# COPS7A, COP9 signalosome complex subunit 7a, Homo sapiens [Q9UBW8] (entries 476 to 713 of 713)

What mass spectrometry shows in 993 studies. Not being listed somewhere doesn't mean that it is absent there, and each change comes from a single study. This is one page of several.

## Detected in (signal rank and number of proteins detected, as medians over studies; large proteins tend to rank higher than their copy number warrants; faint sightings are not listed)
- platelets: rank 2500 of 3800 (2 studies, 2300 to 2600)
- Kasumi-1 cells: rank 2900 of 5000 (2 studies, 2200 to 3500)
- SiHa cells (Homo sapiens with Human papillomavirus type 16): rank 2500 of 3900 (1 study)
- kidney tubules: rank 2800 of 5000 (1 study)
- 143B cells: rank 2700 of 4500 (1 study)
- blood neutrophils: rank 2600 of 4100 (2 studies, 2200 to 3000)
- transplanted colon organoids: rank 2800 of 4700 (1 study)
- NT2-D1 cells: rank 2800 of 4800 (1 study)
- N/TERT-1 keratinocytes: rank 3300 of 6900 (1 study)
- THP-1 macrophages (Homo sapiens with Vaccinia virus): rank 3400 of 7200 (1 study)
- ovarian tumor: rank 3500 of 7300 (3 studies, 3100 to 3500)
- IGROV1 cells: rank 2900 of 5200 (1 study)
- colorectal adenoma: rank 3200 of 6300 (2 studies, 2800 to 3600)
- LP-1 cells: rank 3700 of 8100 (1 study)
- bronchoalveolar lavage fluid: rank 2800 of 4600 (1 study)
- Huh7 cells (Homo sapiens with MERS coronavirus): rank 3400 of 6900 (1 study)
- ovarian clear cell carcinoma cells: rank 3200 of 6100 (1 study)
- Ewing sarcoma cells: rank 3500 of 7300 (1 study)
- brain organoids (Homo sapiens with Oropouche virus): rank 3000 of 5200 (1 study)
- iPSC-derived myoblasts: rank 3100 of 5700 (1 study)
- DKFZ-BT40 cells: rank 3100 of 5600 (1 study)
- CaOV3 cells: rank 2900 of 5000 (1 study)
- CHME3 cells: rank 2500 of 3800 (1 study)
- colon: rank 2700 of 4400 (4 studies, 2000 to 3100)
- cultured breast cell line: rank 3400 of 6900 (1 study)
- vertebra: rank 3100 of 5700 (1 study)
- monocyte-derived mature dendritic cells: rank 2600 of 3800 (1 study)
- Mast97 cells: rank 3900 of 8700 (1 study)
- iPSC-derived microglia: rank 3400 of 6500 (3 studies, 2100 to 3900)
- SD-1 cells: rank 3200 of 5700 (1 study)
- OVCAR-8 cells: rank 3400 of 6300 (2 studies, 2800 to 4000)
- pelvis: rank 3100 of 5400 (1 study)
- AML cells: rank 3300 of 6000 (3 studies, 2800 to 3600)
- tumor: rank 3300 of 6200 (1 study)
- HK-2 cells (Homo sapiens with Severe acute respiratory syndrome coronavirus 2): rank 2800 of 4300 (1 study)
- stem cell-derived islets: rank 2900 of 4700 (1 study)
- osteosarcoma cells: rank 3600 of 7100 (1 study)
- LS174T cells: rank 3000 of 4700 (2 studies, 2000 to 3900)
- carotid atherosclerotic plaque: rank 2900 of 4400 (1 study)
- monocytes: rank 2700 of 3900 (1 study)
- WaGa cells (Homo sapiens with Merkel cell polyomavirus): rank 2800 of 4200 (1 study)
- A673 cells: rank 3300 of 5900 (2 studies, 2900 to 3800)
- pelvis bone marrow: rank 3200 of 5500 (1 study)
- Caco-2 cells (Homo sapiens with Severe acute respiratory syndrome coronavirus 2): rank 3100 of 4900 (3 studies, 2500 to 3800)
- astrocytes (Homo sapiens with Severe acute respiratory syndrome coronavirus 2): rank 3300 of 5600 (1 study)
- OCI-AML2 cells: rank 3400 of 6100 (1 study)
- HEL92.1.7 cells: rank 3400 of 5800 (1 study)
- MM.1S cells: rank 3500 of 6100 (6 studies, 2000 to 4900)
- Calu-3 cells: rank 3800 of 7400 (2 studies, 3400 to 4200)
- colon goblet cells: rank 3700 of 6800 (1 study)
- skin tumor: rank 3600 of 6500 (1 study)
- ovarian carcinoma: rank 3000 of 4400 (1 study)
- T cells: rank 3200 of 5100 (3 studies, 2300 to 3300)
- liver metastasis: rank 3800 of 7000 (1 study)
- pluripotent stem cells: rank 3400 of 5600 (1 study)
- THP-1 cells (Homo sapiens with Semliki Forest virus): rank 3200 of 4900 (1 study)
- NALM-6 cells: rank 4100 of 8100 (1 study)
- MEL202 R625G-DEG cells: rank 4000 of 7900 (1 study)
- H460 cells: rank 3600 of 6500 (1 study)
- organotypic epidermis: rank 3700 of 6700 (1 study)
- lung tumor: rank 3700 of 6800 (2 studies, 3000 to 4400)
- tonsil: rank 3200 of 5000 (1 study)
- embryonic stem cells: rank 4100 of 8100 (4 studies, 3700 to 6300)
- telencephalic organoids: rank 3500 of 5900 (1 study)
- iPSC-derived neuronal cells: rank 4000 of 7600 (1 study)
- ES-2 cells: rank 3200 of 4800 (1 study)
- H9 embryonic stem cells: rank 3100 of 4600 (1 study)
- SK-N-BE(2)-C cells: rank 3100 of 4700 (1 study)
- EOL-1 cells: rank 3500 of 5900 (1 study)
- LM2 cells: rank 3900 of 7400 (1 study)
- Hep3B2.1-7 cells: rank 3700 of 6600 (1 study)
- UT-7 cells: rank 3500 of 5900 (1 study)
- astrocytes (Homo sapiens with Human immunodeficiency virus 1 with Severe acute respiratory syndrome coronavirus 2): rank 3500 of 5600 (1 study)
- PSN1 cells: rank 4400 of 8900 (1 study)
- naive T cells: rank 3400 of 5400 (1 study)
- cultured adipocytes: rank 3600 of 6000 (1 study)
- neural stem cells: rank 4300 of 8400 (2 studies, 4000 to 4500)
- OV81.2 cells: rank 3900 of 7200 (1 study)
- stem cell-derived cerebral organoids: rank 3500 of 5600 (1 study)
- gastric cancer cell lines: rank 4100 of 7500 (1 study)
- CD34+ hematopoietic stem/progenitor cells: rank 3900 of 7000 (1 study)
- fibroblasts (Homo sapiens with human cytomegalovirus): rank 3800 of 6600 (1 study)
- pleura: rank 3500 of 5500 (1 study)
- SET-2 cells: rank 3600 of 5900 (1 study)
- peripheral blood leukemia cells: rank 3500 of 5600 (3 studies, 3500 to 3700)
- SEM cells: rank 4300 of 8100 (1 study)
- OCI-AML3 cells: rank 3700 of 6000 (1 study)
- KURAMOCHI cells: rank 3400 of 5100 (1 study)
- TEX cells: rank 3900 of 6800 (1 study)
- proximal tubular epithelial cells: rank 3800 of 6400 (1 study)
- CD4+CCR6+ T cells: rank 3400 of 5000 (1 study)
- head and neck squamous cell carcinoma tumor: rank 4600 of 9200 (1 study)
- giant cell tumor of bone cells: rank 4000 of 7000 (1 study)
- AsPC-1 cells: rank 4000 of 6700 (1 study)
- KM12 cells: rank 4000 of 6700 (1 study)
- OCI-AML5 cells: rank 3800 of 5900 (1 study)
- HPAC cells: rank 3800 of 6100 (1 study)
- THP-1 macrophages: rank 3700 of 5500 (3 studies, 3400 to 3700)
- ML-2 cells: rank 3800 of 5800 (1 study)
- A549 cells (Homo sapiens with Simian adenovirus Y25 with Severe acute respiratory syndrome coronavirus 2): rank 4000 of 6400 (1 study)
- neural progenitor cells: rank 4200 of 6700 (2 studies, 3900 to 4400)
- MOLT-4 cells: rank 4000 of 6100 (1 study)
- Panc 10.05 cells: rank 3800 of 5500 (1 study)
- SCaBER cells: rank 3800 of 5400 (1 study)
- renal proximal tubular epithelial cells: rank 4500 of 7500 (1 study)
- SKM-1 cells: rank 4000 of 6000 (1 study)
- urothelial cells (Homo sapiens with BK polyomavirus): rank 4500 of 7500 (1 study)
- intestinal organoid monolayers (Homo sapiens with microbial community): rank 4200 of 6300 (1 study)
- renal proximal tubular epithelial cells (Homo sapiens with BK polyomavirus): rank 4500 of 7500 (1 study)
- cancer cell lines: rank 4300 of 6600 (1 study)
- iPSC-derived cardiac cells: rank 4400 of 6800 (1 study)
- trophectoderm-like cells: rank 5000 of 8600 (1 study)
- urothelial cells: rank 4700 of 7500 (1 study)
- colorectal cancer organoids: rank 4200 of 6200 (1 study)
- COR-L24 cells: rank 5000 of 8500 (1 study)
- GP2d cells: rank 4300 of 6200 (1 study)
- HaCaT cells (Homo sapiens with Human alphaherpesvirus 1): rank 4500 of 6600 (1 study)
- HMy2.C1R cells: rank 4800 of 7700 (1 study)
- fibroblasts (Homo sapiens with Human betaherpesvirus 5): rank 4600 of 6900 (1 study)
- hESC-derived organoids: rank 4800 of 7200 (1 study)
- JJN-3 cells: rank 5400 of 8400 (1 study)
- MD55A3 cells: rank 5200 of 7700 (1 study)
- NCI-H929 cells: rank 5700 of 8500 (1 study)

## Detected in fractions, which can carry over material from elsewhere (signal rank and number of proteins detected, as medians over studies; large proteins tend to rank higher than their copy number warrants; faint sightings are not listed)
- LNCaP cells, extracellular vesicles: rank 460 of 3800 (1 study)
- BEAS-2B cells, cytoplasm: rank 900 of 3800 (1 study)
- IMR-90 cells, soluble fraction: rank 1400 of 7100 (1 study)
- rhabdomyosarcoma cells, membranes: rank 1100 of 4500 (1 study)
- HEK293 cells, soluble fraction: rank 1200 of 4200 (1 study)
- HEK293F cells, cytoplasm: rank 1500 of 5700 (1 study)
- MDA-MB-231 cells, membranes: rank 1300 of 4300 (1 study)
- engineered vascular tissue, soluble extract: rank 1900 of 8100 (1 study)
- A549 cells, late endosomes (Homo sapiens with Influenza A virus): rank 2100 of 7200 (1 study)
- IMR-90 cells, insoluble fraction: rank 2200 of 7300 (1 study)
- engineered vascular tissue, ECM-enriched extract (guanidine): rank 2300 of 7800 (1 study)

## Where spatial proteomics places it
- cytosol: U2OS cells, NCI-H2009 cells, HEK293 cells, SGBS adipocytes, iPSC-CMs, A549 cells
- cytosol, including cytoskeleton: HCC827 cells, NCI-H322 cells, U251 cells

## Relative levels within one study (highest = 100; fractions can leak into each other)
- pleura cancer cell lines 100, thyroid cancer cells 99, central nervous system cancer cell lines 74, urinary tract cancer cells 61, down to haematopoietic and lymphoid cancer cell lines 31
- SK-BR-3 cells 100, HCC1954 cells 94, HCC1937 cells 84, HCC70 cells 70, down to HCC1569 cells 47
- HCC1937 cells 100, MDA-MB-231 cells 72, SUM185PE cells 70, BT-549 cells 69, down to HCC1599 cells 37
- liver sinusoidal endothelial cells 100, hepatic stellate cells 82, hepatocytes 24, Kupffer cells 22
- foreskin fibroblasts 100, induced pluripotent stem cells 47, embryoid bodies 43
- RKO cells 100, HT-29 cells 56, induced pluripotent stem cells 50
- foreskin fibroblasts 100, embryonic stem cells 49, embryoid bodies 43
- foreskin fibroblasts 100, embryoid bodies 48, embryonic stem cells 43
- PL-21 cells 100, SD-1 cells 86, OCI-AML2 cells 75, HEL92.1.7 cells 74, down to RS4;11 cells 22
- RPMI-7951 cells 100, SK-MEL-1 cells 92, SK-MEL-3 cells 81, A375 cells 73, down to SH-4 cells 43
- TT cells 100, SU.86.86 cells 98, KYSE-270 cells 63, COR-L24 cells 22
- HFE cells 100, MKN cells 50, NUGC cells 44
- HUVEC 100, iPSC-derived endothelial cells 62, induced pluripotent stem cells 17
- CAL-33 cells 100, HEK293T cells 63, SK-N-AS cells 50, Jurkat cells 29
- PH5CH hepatocytes 100, HLE cells 90, SNU-182 cells 89, SNU-387 cells 85, down to Hep3B cells 28
- NCI-H1975 cells 100, MCF7 cells 98, LPS141 cells 93, A431 cells 89, down to Jurkat cells 26
- SW1990 cells 100, PANC-1 cells 92, MIA PaCa-2 cells 77, HPAC cells 52, down to Panc 10.05 cells 44
- LNCaP cells 100, RKO cells 88, U2OS cells 54, GAMG cells 44, down to K562 cells 7
- PH5CH-LTm cells 100, PH5CH cells 86, PH5CM-LTb1 cells 86, HLE cells 78, down to Hep3B cells 24
- NLF cells 100, NBL-S cells 64, SH-SY5Y cells 48

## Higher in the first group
- primary B cells isolated from human peripheral blood and cultured; EBV infection (4 days) vs uninfected: 1.3× (n=3)
- primary B cells isolated from human peripheral blood and cultured; EBV infection (28 days) vs uninfected: 1.4× (n=3)
- primary chronic lymphocytic leukemia B cells from peripheral blood of patients, cultured ex vivo; 96 h after BCR stimulation vs before stimulation: 1.5× (n=6)
- cultured human cells; FBL knockdown vs scrambled control, 96 h: 1.3× (n=3)
- human H460 lung cancer cells; TM9SF2 knockdown vs non-targeting shRNA control: 1.5× (n=3)
- crude chromatin fraction of human HEK293 cells; heat shock vs control: 4.1× (n=3)
- crude chromatin fraction of human HEK293 cells; heat shock followed by recovery vs control: 4.2× (n=3)
- proliferative early-passage human IMR90 lung fibroblasts; Inflachromene (5 days) vs untreated: 1.8× (n=3)
- human iPSC-derived cardiomyocytes; day 60 vs day 5 of maturation, cTnC D65A mutant: 4.3× (n=3)
- human iPSC-derived endothelial cells vs human induced pluripotent stem cells; iPSC-derived endothelial cells (day 21) vs undifferentiated iPSCs: 3.7× (n=3)
- human K029A melanoma cells; chronic BRAF-inhibitor resistant vs parental, both DMSO-treated: 1.4× (n=3)
- human LNCaP prostate cancer cells vs human RWPE-1 benign prostate epithelial cells; LNCaP prostate cancer cells vs benign RWPE-1 cells, both in MEM: 1.9× (n=3)
- human MCF7 breast cancer cells; STARD7 shRNA knockdown vs control shRNA: 1.7× (n=3)
- monocyte-derived myeloid cells from healthy human blood donors; CAF-induced MDSC vs immature dendritic cells: 1.6× (n=3)
- primary human myotubes differentiated in culture from skeletal muscle myoblasts in serum-free medium; day 10 vs day 1 of differentiation, with IGF1: 1.6× (n=4)
- hSYN1::dTomato-positive cells FACS-sorted from telencephalic organoids grown from human H9 dual reporter stem cells; day 120 vs day 40 in hSYN1::dTomato+ neurons: 1.4× (n=3)
- human naive pluripotent stem cells differentiated in 2D culture toward trophectoderm; 2% DMSO vs N2B27 medium without DMSO: 1.5×

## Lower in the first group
- human CRL-1620 brain cancer cells; Plasmax vs DMEM culture medium: 1.6× (n=3)
- human EW-3 Ewing sarcoma cells with doxycycline-inducible EWSR1-ERG shRNA; doxycycline-induced EWSR1-ERG knockdown vs untreated: 2.5× (n=3)
- microdissected parenchymal regions of pancreas from pancreatic ductal adenocarcinoma patients; neoplastic parenchyma vs histologically healthy acinar parenchyma: 2.2× (n=9)
- laser-microdissected epithelial cells from human fallopian tube lesions and high-grade serous carcinoma; STIL vs FOXJ1-negative epithelium: 1.8× (n=8)
- laser-microdissected epithelial cells from human fallopian tube lesions and high-grade serous carcinoma; p53 signature vs FOXJ1-negative epithelium: 2× (n=5)
- laser-microdissected epithelial cells from human fallopian tube lesions and high-grade serous carcinoma; invasive carcinoma vs FOXJ1-negative epithelium: 2.1× (n=6)
- human HEK293 cells; MRPS27 knockout vs wild type: 1.9× (n=4)
- human HEK293 cells; MRPS31 knockout vs wild type: 1.9× (n=4)
- mitoplasts from human HEK293 cells; ATPAF1, ATPAF2 and FMC1 triple knockout vs wild type: 1.5× (n=2)
- human HEK293T cells; chronic heat stress 39 °C for 1 day vs 37 °C, wild type: 1.7× (n=3)
- human HEK293T cells; chronic heat stress 39 °C for 4 days vs 37 °C, wild type: 1.7× (n=3)
- human HEK293T cells; TIMMDC1 knockout vs wild type: 1.6× (n=3)
- human imBMEP-A immortalized bone marrow erythroid progenitor cells; day 7 vs day 0 of differentiation: 2× (n=8)
- induced hepatocytes differentiated from human iPSCs in culture vs human induced pluripotent stem cells; induced hepatocytes vs iPSCs, both control: quantified only in iPSC control (n=5)
- human induced pluripotent stem cells 201B7 vs human dermal fibroblasts HDF1388 in culture; iPSC 201B7 vs parental dermal fibroblasts: 2.1× (n=3)
- human KOLF2.1J iPSCs differentiated into neurons in culture; day 7 of neuronal differentiation vs undifferentiated iPSCs: 2× (n=5)
- human KOLF2.1J iPSCs differentiated into neurons in culture; day 10 of neuronal differentiation vs undifferentiated iPSCs: 1.8× (n=5)
- human KOLF2.1J iPSCs differentiated into neurons in culture; day 14 of neuronal differentiation vs undifferentiated iPSCs: 1.9× (n=5)
- human KOLF2.1J iPSCs differentiated into neurons in culture; day 21 of neuronal differentiation vs undifferentiated iPSCs: 1.6× (n=5)
- human KOLF2.1J iPSCs differentiated into neurons in culture; day 28 of neuronal differentiation vs undifferentiated iPSCs: 2.2× (n=5)
- human Ff-I01 iPSCs differentiated into hepatocyte-like cells in 2D culture; day 7 of differentiation vs day 0 iPSCs: 1.6× (n=3)
- human Ff-I01 iPSCs differentiated into hepatocyte-like cells in 2D culture; day 9 of differentiation vs day 0 iPSCs: 1.8× (n=3)
- human Ff-I01 iPSCs differentiated into hepatocyte-like cells in 2D culture; day 11 of differentiation vs day 0 iPSCs: 2.2× (n=3)
- human Ff-I01 iPSCs differentiated into hepatocyte-like cells in 2D culture; day 13 of differentiation vs day 0 iPSCs: 2.4× (n=3)
- human Ff-I01 iPSCs differentiated into hepatocyte-like cells in 2D culture; day 17 of differentiation vs day 0 iPSCs: 2.9× (n=2)
- human jejunal enteroids derived from adult stem cells; basal-out suspension culture vs Matrigel culture, both in differentiation medium for 6 days: 1.6× (n=4)
- human MDA-MB-231 triple-negative breast cancer cells; radioresistant vs parental (radiosensitive): 1.9× (n=3)
- human PaTu-8902 pancreatic cancer cells; 500 nM brequinar (7 days) vs DMSO: 1.3× (n=3)
- laser-microdissected cells from formalin-fixed prostate tissue of a patient with signet ring cell carcinoma; signet ring carcinoma cells vs non-cancerous epithelial cells: 2× (n=3)
- human SH-SY5Y neuroblastoma cells; retinoic acid (7 days) vs vehicle: quantified only in vehicle 7 d (n=3)
- human SH-SY5Y neuroblastoma cells; differentiated vs undifferentiated, wild type: 2× (n=3)
- human SW620 colorectal cancer cells; oxaliplatin vs untreated, both with OGT knockdown: 4.4× (n=3)

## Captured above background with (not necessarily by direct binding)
- streptavidin pull-downs of biotinylated proteins from cultured human epithelial cells expressing BioID2 constructs; BioID2-CRBN pull-down vs control: quantified only in BioID2-CRBN (n=5)
- GFP-Trap pull-downs from chromatin-enriched extracts of human HCT116 cells; CSA-mClover pull-down vs untagged parental cell pull-down: 9.5× (n=6)
- GFP-Trap pull-downs from chromatin-enriched extracts of human HCT116 cells; CSA-mClover pull-down vs untagged parental cell pull-down, untreated cells: 32× (n=2)
- GFP-Trap pull-downs from chromatin-enriched extracts of human HCT116 cells; CSA-mClover pull-down vs untagged parental cell pull-down, UV-irradiated cells: 33× (n=2)
- Strep-Tactin pull-downs from human HEK293T cell lysate; ubiquitin pull-down vs empty beads: 7.1× (n=3)
- streptavidin pull-downs from human HEK293T (Flp-In T-REx 293) cells with tetracycline-induced expression of the biotin ligase BirA*, grown with biotin; PSMA4-BirA* pull-down vs BirA* alone: 5.4× (n=4)
- anti-V5 pull-downs from human OVCAR5 ovarian cancer cells; V5-CT45 pull-down vs V5 alone: quantified only in OVCAR5 V5-CT45 (n=3)
- streptavidin pull-downs from human RPMI8226 cells expressing TurboID-CSN5; TurboID-CSN5 with biotin vs without biotin: 8.5× (n=3)

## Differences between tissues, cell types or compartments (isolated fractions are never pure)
- Homo sapiens culture medium; CAF secretome vs colorectal cancer cell secretome: 1.3× higher (n=9)
- Homo sapiens; cancer-associated fibroblasts vs cancer cell lines: 2.7× higher (n=3)
- Homo sapiens CD4+ T cells; nucleus vs cytosol, resting cells: 2.7× lower (n=3)
- Homo sapiens CD4+ T cells; membrane/organelle fraction vs cytosol, resting cells: 1.9× lower (n=3)
- cortical brain tissue of healthy adult humans; isolated cerebral vessels vs bulk cortical tissue: 2.2× lower (n=4)
- Homo sapiens; cultured fibroblasts vs cultured keratinocytes: 2.2× higher (n=5)
- Homo sapiens; fibroblasts vs iPSCs: 2.1× higher (n=3)
- Homo sapiens; foreskin fibroblasts vs H9 embryonic stem cells: 2× higher (n=3)
- Homo sapiens; foreskin fibroblasts vs HS980 embryonic stem cells: 2.3× higher (n=3)
- Homo sapiens foreskin fibroblasts; nuclear vs cytoplasmic fraction, mock-infected: 1.7× lower (n=3)
- human HEK293T cells expressing cleavable epitope-tagged REEP5; microsomes vs cell lysate: 1.4× lower (n=3)
- Homo sapiens; hepatic stellate cells vs hepatocytes: 3.5× higher (n=3)
- Homo sapiens; HepG2 cells vs PH5CH hepatocytes: 2.5× lower (n=3)
- Homo sapiens; HUVECs vs iPSCs: 5.7× higher (n=3)
- Homo sapiens; KURAMOCHI vs OVSAHO cells: 1.7× lower (n=6)
- Homo sapiens; KURAMOCHI vs NIHOVCAR3 cells: 1.8× lower (n=6)
- Homo sapiens; liver sinusoidal endothelial cells vs hepatocytes: 4.2× higher (n=3)
- Homo sapiens; stroma vs tumor epithelium: 1.6× higher (n=15)
- Homo sapiens; RKO cells vs iPSCs: 1.9× higher (n=3)

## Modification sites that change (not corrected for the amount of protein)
- K20 acetylation (Q9UBW8): human HAP1 cells; HDAC3 knockout with catalytically inactive HDAC3 vs wild type: 1.4× lower (n=3)
- S232 phosphorylation (Q9UBW8): human ML-1 cells; 10% serum (10 min) vs untreated: 2.2× lower (n=4)
- S232 phosphorylation (Q9UBW8): human U937 cells (control clones); TNF plus Smac mimetic plus IDN-6556 vs TNF plus Smac mimetic (3 h): quantified only in TNF+Smac 3 h (n=7)
- S267 phosphorylation (Q9UBW8): human BL-2 Burkitt lymphoma cells; 30 min anti-IgM stimulation vs unstimulated, both with DMSO solvent: 1.8× higher (n=2)
- S267 phosphorylation (Q9UBW8): human PANC-1 pancreatic carcinoma cells; vvDD-IL2 vaccinia virus infection vs mock: 1.3× lower (n=4)
- S267 phosphorylation (Q9UBW8): human retinal pigment epithelial cells; okadaic acid vs untreated: 1.3× higher (n=3)